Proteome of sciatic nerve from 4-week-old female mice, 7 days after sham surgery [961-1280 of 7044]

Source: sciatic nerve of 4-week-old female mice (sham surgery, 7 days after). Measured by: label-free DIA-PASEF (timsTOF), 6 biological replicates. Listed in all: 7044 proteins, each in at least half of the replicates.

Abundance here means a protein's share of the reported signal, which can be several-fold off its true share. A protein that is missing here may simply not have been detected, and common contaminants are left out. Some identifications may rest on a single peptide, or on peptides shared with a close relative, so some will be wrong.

Thymosin beta-4 (Tmsb4x): 0.018%; Glucosidase 2 subunit beta (Prkcsh): 0.018%; Apolipoprotein A-IV (Apoa4): 0.018%; Acyl carrier protein, mitochondrial (Ndufab1): 0.018%; F-box only protein 2 (Fbxo2): 0.018%; NADH dehydrogenase [ubiquinone] iron-sulfur protein 2, mitochondrial (Ndufs2): 0.018%; Inhibitor of nuclear factor kappa-B kinase-interacting protein (Ikbip): 0.018%; Transcription intermediary factor 1-beta (Trim28): 0.018%; Caveolin-2 (Cav2): 0.017%; Nuclear ubiquitous casein and cyclin-dependent kinase substrate 1 (Nucks1): 0.017%; Sorting nexin-3 (Snx3): 0.017%; NADP-dependent malic enzyme (Me1): 0.017%; ADP-ribosylation factor-like protein 8B (Arl8b): 0.017%; LIM and calponin homology domains-containing protein 1 (Limch1): 0.017%.
Clathrin light chain A (Clta): 0.017%; Deoxynucleoside triphosphate triphosphohydrolase SAMHD1 (Samhd1): 0.017%; Inter-alpha-trypsin inhibitor heavy chain H2 (Itih2): 0.017%; NADH dehydrogenase [ubiquinone] iron-sulfur protein 8, mitochondrial (Ndufs8): 0.017%; Clathrin light chain B (Cltb): 0.017%; Mitochondrial 2-oxoglutarate/malate carrier protein (Slc25a11): 0.017%; Puromycin-sensitive aminopeptidase (Npepps): 0.017%; Probable ATP-dependent RNA helicase DDX5 (Ddx5): 0.017%; Cytoplasmic dynein 1 light intermediate chain 2 (Dync1li2): 0.017%; Cadherin-1 (Cdh1): 0.017%; SH3 and PX domain-containing protein 2A (Sh3pxd2a): 0.017%; Leukotriene A-4 hydrolase (Lta4h): 0.017%; Ras-related protein Rab-11B (Rab11b): 0.017%; Advillin (Avil): 0.017%.
NEDD8-conjugating enzyme Ubc12 (Ube2m): 0.017%; N-acetylneuraminate-9-phosphate synthase (Nans): 0.017%; Acid ceramidase (Asah1): 0.017%; Ubiquitin-like protein ISG15 (Isg15): 0.017%; Peroxiredoxin-like 2A (Prxl2a): 0.017%; Glutathione S-transferase omega-1 (Gsto1): 0.017%; Serine/arginine-rich splicing factor 7 (Srsf7): 0.017%; Kinesin-1 heavy chain (Kif5b): 0.017%; Chromobox protein homolog 1 (Cbx1/Cbx3): 0.017%; C-1-tetrahydrofolate synthase, cytoplasmic (Mthfd1): 0.017%; PRA1 family protein 3 (Arl6ip5): 0.017%; Sulfotransferase 1A1 (Sult1a1): 0.017%; Cytosolic 5'-nucleotidase 3A (Nt5c3a): 0.017%; Potassium-transporting ATPase alpha chain 1 (Atp4a): 0.017%.
Cartilage oligomeric matrix protein (Comp/Thbs4): 0.017%; Adenine phosphoribosyltransferase (Aprt): 0.017%; Guanine nucleotide-binding protein subunit alpha-13 (Gna13): 0.017%; Calcium/calmodulin-dependent protein kinase type II subunit delta (Camk2d): 0.017%; NADH dehydrogenase [ubiquinone] 1 beta subcomplex subunit 10 (Ndufb10): 0.016%; Poly(rC)-binding protein 2 (Pcbp2/Pcbp3): 0.016%; Ankyrin-2 (Ank2): 0.016%; Complement factor H (Cfh): 0.016%; EF-hand domain-containing protein D1 (Efhd1/Efhd2): 0.016%; Vigilin (Hdlbp): 0.016%; Proteasome subunit beta type-3 (Psmb3): 0.016%; Cytoplasmic dynein 1 light intermediate chain 1 (Dync1li1): 0.016%; Sterol carrier protein 2 (Scp2): 0.016%; Programmed cell death 6-interacting protein (Pdcd6ip): 0.016%.
Spliceosome RNA helicase Ddx39b (Ddx39b): 0.016%; Ribosome maturation protein SBDS (Sbds): 0.016%; Splicing factor, proline- and glutamine-rich (Sfpq): 0.016%; Fermitin family homolog 2 (Fermt2): 0.016%; Sepiapterin reductase (Spr): 0.016%; Cordon-bleu protein-like 1 (Cobll1): 0.016%; Ras-related protein Rab-35 (Rab35): 0.016%; Procollagen C-endopeptidase enhancer 1 (Pcolce): 0.016%; Protein transport protein Sec23A (Sec23a): 0.016%; Small ribosomal subunit protein eS12 (Rps12): 0.016%; Glutaredoxin-3 (Glrx3): 0.016%; Neprilysin (Mme): 0.016%; Legumain (Lgmn): 0.016%; Titin (Ttn): 0.016%, seen in 4 of 6.
3-hydroxyisobutyrate dehydrogenase, mitochondrial (Hibadh): 0.016%; NPC intracellular cholesterol transporter 2 (Npc2): 0.016%; Mitochondrial carrier homolog 1 (Mtch1): 0.016%; Leukocyte surface antigen CD47 (Cd47): 0.016%; Protein S100-A13 (S100a13): 0.016%; SERPINE1 mRNA-binding protein 1 (Serbp1): 0.016%; Small ribosomal subunit protein eS17 (Rps17): 0.016%; Proteasome activator complex subunit 2 (Psme2): 0.016%; Thioredoxin reductase 1, cytoplasmic (Txnrd1): 0.016%; Proliferation-associated protein 2G4 (Pa2g4): 0.016%; NADH dehydrogenase [ubiquinone] iron-sulfur protein 4, mitochondrial (Ndufs4): 0.016%; Flotillin-1 (Flot1): 0.016%; Radixin (Rdx): 0.016%; N-acetylgalactosamine kinase (Galk2): 0.016%.
Glutathione S-transferase Mu 2 (Gstm2/Gstm4/Gstm7): 0.016%; Inositol polyphosphate 1-phosphatase (Inpp1): 0.016%; STE20/SPS1-related proline-alanine-rich protein kinase (Stk39): 0.016%; Microsomal glutathione S-transferase 1 (Mgst1): 0.016%; Copine-1 (Cpne1/Cpne3): 0.016%; Arachidonate 5-lipoxygenase-activating protein (Alox5ap): 0.016%; Isoaspartyl peptidase/L-asparaginase (Asrgl1): 0.016%; Sorting nexin-2 (Snx2): 0.016%; TAR DNA-binding protein 43 (Tardbp): 0.016%; Serine/threonine-protein kinase PAK 1 (Pak1/Pak2/Pak3): 0.016%; Ubiquitin carboxyl-terminal hydrolase 14 (Usp14): 0.016%; ATP-dependent RNA helicase DDX3X (Ddx3x/Ddx3y): 0.016%; Ras-related protein Rab-5B (Rab5b): 0.016%; Ganglioside GM2 activator (Gm2a): 0.016%.
Synaptosomal-associated protein 23 (Snap23/Snap25): 0.016%; Aspartyl/asparaginyl beta-hydroxylase (Asph): 0.016%; Staphylococcal nuclease domain-containing protein 1 (Snd1): 0.016%; Clusterin (Clu): 0.016%; CD82 antigen (Cd82): 0.015%; Alpha-actinin-2 (Actn2/Actn4): 0.015%, seen in 5 of 6; NADPH--cytochrome P450 reductase (Por): 0.015%; Prolyl endopeptidase (Prep): 0.015%; 2,4-dienoyl-CoA reductase [(3E)-enoyl-CoA-producing], mitochondrial (Decr1): 0.015%; Kinesin light chain 2 (Klc2): 0.015%; 3-ketoacyl-CoA thiolase A, peroxisomal (Acaa1a): 0.015%; Serine/arginine-rich splicing factor 3 (Srsf3): 0.015%; Phosphatidylinositol-binding clathrin assembly protein (Picalm/Snap91): 0.015%; PDZ and LIM domain protein 1 (Pdlim1): 0.015%.
Septin-6 (Septin6): 0.015%; Ras GTPase-activating-like protein IQGAP2 (Iqgap2): 0.015%; Spermidine synthase (Srm): 0.015%; T-complex protein 1 subunit zeta-2 (Cct6b): 0.015%; Lysophosphatidylserine lipase ABHD12 (Abhd12): 0.015%; Tyrosine--tRNA ligase, cytoplasmic (Yars1): 0.015%; Protein NipSnap homolog 1 (Nipsnap1): 0.015%; Metalloreductase STEAP3 (Steap3): 0.015%; S-methyl-5'-thioadenosine phosphorylase (Mtap): 0.015%; Mast cell carboxypeptidase A (Cpa3): 0.015%; Cytoplasmic aconitate hydratase (Aco1): 0.015%; Dystonin (Dst): 0.015%; Bifunctional purine biosynthesis protein ATIC (Atic): 0.015%; NARS1: 0.015%.
Carboxymethylenebutenolidase homolog (Cmbl): 0.015%; NADH dehydrogenase [ubiquinone] flavoprotein 2, mitochondrial (Ndufv2): 0.015%; Haloacid dehalogenase-like hydrolase domain-containing protein 2 (Hdhd2): 0.015%; General vesicular transport factor p115 (Uso1): 0.015%; Vacuolar protein sorting-associated protein 26A (Vps26a): 0.015%; Methionine adenosyltransferase 2 subunit beta (Mat2b): 0.015%; Golgi-associated plant pathogenesis-related protein 1 (Glipr2): 0.015%; Dipeptidyl peptidase 3 (Dpp3): 0.015%; PRA1 family protein 2 (Praf2): 0.015%; Rho GDP-dissociation inhibitor 2 (Arhgdib): 0.015%; Retinol-binding protein 1 (Rbp1): 0.015%; CD151 antigen (Cd151): 0.015%; Protein SET (Set): 0.015%; Uroporphyrinogen decarboxylase (Urod): 0.015%.
UV excision repair protein RAD23 homolog A (Rad23a/Rad23b): 0.015%; Protein phosphatase 1 regulatory subunit 7 (Ppp1r7): 0.015%; Dynactin subunit 1 (Dctn1): 0.015%; Dynein light chain Tctex-type 1 (Dynlt1): 0.015%; Cytosolic 10-formyltetrahydrofolate dehydrogenase (Aldh1l1): 0.015%; Peptidyl-prolyl cis-trans isomerase C (Ppic): 0.015%; Microtubule-associated protein RP/EB family member 3 (Mapre3): 0.015%; Serine/threonine-protein kinase DCLK1 (Dclk1): 0.015%; Serine-threonine kinase receptor-associated protein (Strap): 0.015%; 5'(3')-deoxyribonucleotidase, cytosolic type (Nt5c): 0.015%; Glutamate--cysteine ligase regulatory subunit (Gclm): 0.015%; Translin-associated protein X (Tsnax): 0.015%; Splicing factor U2AF 35 kDa subunit (U2af1): 0.015%; CD44 antigen (Cd44): 0.014%.
Cytoplasmic FMR1-interacting protein 1 (Cyfip1/Cyfip2): 0.014%; Syntaxin-7 (Stx7): 0.014%; ELAV-like protein 1 (Elavl1): 0.014%; Calpastatin (Cast): 0.014%; Oxysterol-binding protein-related protein 1 (Osbpl1a): 0.014%; Glucose-6-phosphate 1-dehydrogenase 2 (G6pd2/G6pdx): 0.014%; Integrin alpha-7 (Itga7): 0.014%; rRNA 2'-O-methyltransferase fibrillarin (Fbl): 0.014%; Sorting nexin-12 (Snx12/Snx3): 0.014%; Armadillo-like helical domain-containing protein 3 (Armh3): 0.014%; Four and a half LIM domains protein 3 (Fhl3): 0.014%; Eukaryotic translation initiation factor 2 subunit 3, X-linked (Eif2s3x): 0.014%; Signal peptidase complex subunit 2 (Spcs2): 0.014%; Paralemmin-1 (Palm): 0.014%.
V-type proton ATPase subunit H (Atp6v1h): 0.014%; NEDD8-activating enzyme E1 regulatory subunit (Nae1): 0.014%; Xaa-Pro dipeptidase (Pepd): 0.014%; Adenylosuccinate synthetase isozyme 2 (Adss2): 0.014%; H-2 class I histocompatibility antigen, Q10 alpha chain (H2-Q10/H2-Q8): 0.014%; Phosphatidylinositol 5-phosphate 4-kinase type-2 alpha (Pip4k2a): 0.014%; Thiamine-triphosphatase (Thtpa): 0.014%; Complement factor B (Cfb): 0.014%; Stathmin-2 (Stmn2): 0.014%; Prostaglandin E synthase 3 (Ptges3): 0.014%; Prothrombin (F2): 0.014%; Trifunctional purine biosynthetic protein adenosine-3 (Gart): 0.014%; Eukaryotic translation initiation factor 3 subunit C (Eif3c): 0.014%; Pro-cathepsin H (Ctsh): 0.014%.
Saccharopine dehydrogenase-like oxidoreductase (Sccpdh): 0.014%; E3 ubiquitin-protein ligase RBX1 (Rbx1): 0.014%; Sphingosine-1-phosphate lyase 1 (Sgpl1): 0.014%; Muscular LMNA-interacting protein (Mlip): 0.014%; Catenin alpha-1 (Ctnna1/Ctnna3): 0.014%; Beta-2-glycoprotein 1 (Apoh): 0.014%; Heat shock 70 kDa protein 4L (Hspa4l): 0.014%; Amino acid transporter heavy chain SLC3A2 (Slc3a2): 0.014%; Eukaryotic translation initiation factor 3 subunit L (Eif3l): 0.014%; Isovaleryl-CoA dehydrogenase, mitochondrial (Ivd): 0.014%; Arf-GAP with SH3 domain, ANK repeat and PH domain-containing protein 1 (Asap1): 0.014%; Apoptosis inhibitor 5 (Api5): 0.014%; Syntaxin-12 (Stx12): 0.014%; Mitochondrial import receptor subunit TOM22 homolog (Tomm22): 0.014%.
H2-D1: 0.014%; Small ribosomal subunit protein mS39 (Ptcd3): 0.014%; Dual specificity mitogen-activated protein kinase kinase 1 (Map2k1/Map2k2): 0.014%; Protein ERGIC-53 (Lman1): 0.014%; Coatomer subunit epsilon (Cope): 0.014%; Dehydrogenase/reductase SDR family member 1 (Dhrs1): 0.014%; COP9 signalosome complex subunit 5 (Cops5): 0.014%; Adiponectin (Adipoq): 0.014%; [F-actin]-monooxygenase MICAL1 (Mical1): 0.014%; Extracellular superoxide dismutase [Cu-Zn] (Sod3): 0.014%; 6-phosphogluconolactonase (Pgls): 0.014%; KH domain-containing RNA-binding protein QKI (Qki): 0.014%; 28 kDa heat- and acid-stable phosphoprotein (Pdap1): 0.014%; Growth factor receptor-bound protein 2 (Grb2): 0.014%.
Vitronectin (Vtn): 0.014%; Heterogeneous nuclear ribonucleoprotein A0 (Hnrnpa0): 0.014%; Epsilon-sarcoglycan (Sgce): 0.014%; cAMP-dependent protein kinase type I-alpha regulatory subunit (Prkar1a): 0.014%; CYFIP-related Rac1 interactor A (Cyria/Cyrib): 0.014%; Pyridoxal kinase (Pdxk): 0.014%; Fetuin-B (Fetub): 0.014%; Immunoglobulin heavy constant mu (Ighm): 0.014%; Guanidinoacetate N-methyltransferase (Gamt): 0.014%; Calretinin (Calb2): 0.014%; Very long-chain specific acyl-CoA dehydrogenase, mitochondrial (Acadvl): 0.014%; Prolyl 4-hydroxylase subunit alpha-1 (P4ha1): 0.014%; Ras-related protein Rab-3A (Rab3a): 0.014%; Integrin alpha-V (Itgav): 0.014%.
EF-hand domain-containing protein D2 (Efhd2): 0.014%; Prolow-density lipoprotein receptor-related protein 1 (Lrp1): 0.013%; Kinesin-like protein KIF21A (Kif21a): 0.013%; UDP-glucose 6-dehydrogenase (Ugdh): 0.013%; Methylglutaconyl-CoA hydratase, mitochondrial (Auh): 0.013%; cAMP-dependent protein kinase catalytic subunit alpha (Prkaca/Prkacb): 0.013%; Vesicle-associated membrane protein 3 (Vamp3): 0.013%; Coatomer subunit beta (Copb1): 0.013%; Catenin beta-1 (Ctnnb1/Jup): 0.013%; NADH dehydrogenase [ubiquinone] 1 alpha subcomplex subunit 9, mitochondrial (Ndufa9): 0.013%; Glutathione peroxidase 7 (Gpx7): 0.013%; Carbonyl reductase [NADPH] 2 (Cbr2): 0.013%; Methanethiol oxidase (Selenbp1/Selenbp2): 0.013%; V-type proton ATPase subunit d 1 (Atp6v0d1): 0.013%.
Kinesin-like protein KIF1A (Kif1a/Kif1b/Kif1c): 0.013%; Synaptobrevin homolog YKT6 (Ykt6): 0.013%; Acetyl-coenzyme A synthetase, cytoplasmic (Acss2): 0.013%; Nuclear pore complex protein Nup85 (Nup85): 0.013%; Histone H2A type 2-C (H2ac20/Hist2h2aa1): 0.013%, seen in 5 of 6; Activated RNA polymerase II transcriptional coactivator p15 (Sub1): 0.013%; Cell surface glycoprotein MUC18 (Mcam): 0.013%; Thrombospondin-4 (Thbs4): 0.013%; CDGSH iron-sulfur domain-containing protein 1 (Cisd1): 0.013%; WW domain-binding protein 2 (Wbp2): 0.013%; Oligoribonuclease, mitochondrial (Rexo2): 0.013%; Mitochondrial glutamate carrier 2 (Slc25a18/Slc25a22): 0.013%; Peroxisomal multifunctional enzyme type 2 (Hsd17b4): 0.013%; NADH dehydrogenase [ubiquinone] 1 beta subcomplex subunit 11, mitochondrial (Ndufb11): 0.013%.
Biliverdin reductase A (Blvra): 0.013%; Transgelin-3 (Tagln3): 0.013%; Major vault protein (Mvp): 0.013%; UV excision repair protein RAD23 homolog B (Rad23b): 0.013%; 116 kDa U5 small nuclear ribonucleoprotein component (Eftud2): 0.013%; Translocon-associated protein subunit gamma (Ssr3): 0.013%; Eosinophil peroxidase (Epx): 0.013%; 26S proteasome regulatory subunit 6A (Psmc3): 0.013%; Probable ATP-dependent RNA helicase DDX17 (Ddx17/Ddx5): 0.013%; Major urinary protein 1 (Mup1/Mup11/Mup17/…): 0.013%; Plexin domain-containing protein 2 (Plxdc2): 0.013%; Mitochondrial import receptor subunit TOM70 (Tomm70): 0.013%; Rho GTPase-activating protein 26 (Arhgap26): 0.013%; Beta-actin-like protein 2 (Actbl2): 0.013%.
U1 small nuclear ribonucleoprotein 70 kDa (Snrnp70): 0.013%; E3 ubiquitin-protein ligase HUWE1 (Huwe1): 0.013%; Signal transducer and activator of transcription 3 (Stat3): 0.013%; Heterogeneous nuclear ribonucleoprotein U-like protein 2 (Hnrnpul2): 0.013%; Enoyl-CoA delta isomerase 1, mitochondrial (Eci1): 0.013%; Tyrosine-protein phosphatase non-receptor type 6 (Ptpn6): 0.013%; Inositol 1,4,5-trisphosphate-gated calcium channel ITPR3 (Itpr3): 0.013%; Calcium/calmodulin-dependent protein kinase type II subunit beta (Camk2b/Camk2g): 0.013%; RNA-binding protein EWS (Ewsr1): 0.013%; Cytidine deaminase (Cda): 0.013%; Eukaryotic translation initiation factor 1 (Eif1): 0.013%; BTB/POZ domain-containing protein KCTD12 (Kctd12): 0.013%; Nicotinamide phosphoribosyltransferase (Nampt): 0.013%; Retinal dehydrogenase 2 (Aldh1a2/Aldh2): 0.013%, seen in 5 of 6.
CYFIP-related Rac1 interactor B (Cyrib): 0.013%; Very-long-chain (3R)-3-hydroxyacyl-CoA dehydratase 3 (Hacd3): 0.013%; Lysozyme C-2 (Lyz2): 0.013%; Hypoxia up-regulated protein 1 (Hyou1): 0.013%; Sorting nexin-5 (Snx5/Snx6): 0.013%; Eukaryotic translation initiation factor 3 subunit A (Eif3a): 0.013%; NAD(P)H-hydrate epimerase (Naxe): 0.013%; Beta-sarcoglycan (Sgcb): 0.013%; Neurocalcin-delta (Ncald): 0.013%; Transmembrane protein 205 (Tmem205): 0.013%; Rho GTPase-activating protein 1 (Arhgap1): 0.013%; Mitochondrial carnitine/acylcarnitine carrier protein (Slc25a20): 0.013%; Cathepsin Z (Ctsz): 0.013%; Glutathione S-transferase LANCL1 (Lancl1): 0.013%.
U6 snRNA-associated Sm-like protein LSm5 (Lsm5): 0.013%; Talin-2 (Tln2): 0.013%; ADP-ribosylation factor 6 (Arf6): 0.013%; Eukaryotic translation initiation factor 5 (Eif5): 0.012%; Heterogeneous nuclear ribonucleoprotein D-like (Hnrnpdl): 0.012%; Alpha-catulin (Ctnnal1): 0.012%; Phosphatidylinositol-3-phosphatase SAC1 (Sacm1l): 0.012%; Alpha-N-acetylgalactosaminidase (Naga): 0.012%; Ergosterol biosynthetic protein 28 homolog (Erg28): 0.012%; Amine oxidase [copper-containing] 2 (Aoc2/Aoc3): 0.012%; ATP-dependent RNA helicase DDX1 (Ddx1): 0.012%; Adenylosuccinate lyase (Adsl): 0.012%; V-type proton ATPase subunit C 1 (Atp6v1c1): 0.012%; Cystatin-B (Cstb): 0.012%.
Small ribosomal subunit protein uS19 (Rps15): 0.012%; 26S proteasome regulatory subunit 6B (Psmc4): 0.012%; Serine/threonine-protein phosphatase 2A activator (Ptpa): 0.012%; COP9 signalosome complex subunit 4 (Cops4): 0.012%; 26S proteasome non-ATPase regulatory subunit 5 (Psmd5): 0.012%; Protein kinase C and casein kinase substrate in neurons protein 2 (Pacsin2): 0.012%; Tight junction protein 2 (Tjp2): 0.012%; 26S proteasome non-ATPase regulatory subunit 6 (Psmd6): 0.012%; Vascular endothelial growth factor receptor 1 (Flt1/Flt3/Flt4/…): 0.012%; Nuclear migration protein nudC (Nudc): 0.012%; Coiled-coil domain-containing protein 93 (Ccdc93): 0.012%; Phospholipid hydroperoxide glutathione peroxidase GPX4 (Gpx4): 0.012%.